Neprilysin-2 (nep-2) in Caenorhabditis elegans [O44857]

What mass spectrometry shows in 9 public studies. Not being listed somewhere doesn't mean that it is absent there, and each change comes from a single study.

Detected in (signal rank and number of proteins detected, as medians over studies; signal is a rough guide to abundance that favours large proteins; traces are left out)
- L4 larva: #1700 of 6000 (1 study)
- whole animal: #2300 of 6000 (1 study)
- young adult: #2600 of 5200 (2 studies, 2100 to 3000)
- whole organism: #3000 of 5100 (2 studies, 3000 to 3100)
- whole body: #3700 of 5800 (2 studies, 3500 to 3800)

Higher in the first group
- whole adult C. elegans worms | daf-2(e1370) vs wild type, both at day 15 of adulthood | 11× (n=4)
- whole adult Caenorhabditis elegans worms fed E. coli HT115 | adult day 12 vs adult day 2, both control RNAi | 1.8× (n=5)

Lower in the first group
- whole adult C. elegans worms | day 5 vs day 1 of adulthood, wild type | 4.2× (n=4)